ILK (Integrin-linked protein kinase) in Equus caballus

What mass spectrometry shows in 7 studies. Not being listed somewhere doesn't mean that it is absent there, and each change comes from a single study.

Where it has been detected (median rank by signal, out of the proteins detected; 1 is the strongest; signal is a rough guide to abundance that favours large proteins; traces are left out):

myofibroblasts | #360 of 3200 (1 study)
right ventricle | #450 of 4600 (1 study)
articular cartilage | #790 of 3000 (1 study)
deep digital flexor tendon | #980 of 3900 (1 study)
common digital extensor tendon | #1000 of 3800 (1 study)
superficial digital flexor tendon | #1100 of 4600 (1 study)
left ventricle | #1000 of 3600 (2 studies, 410 to 1600)
right atrium | #1100 of 3900 (2 studies, 440 to 1700)
left atrium | #1000 of 3100 (3 studies, 430 to 1500)
endometrium | #1200 of 2000 (1 study)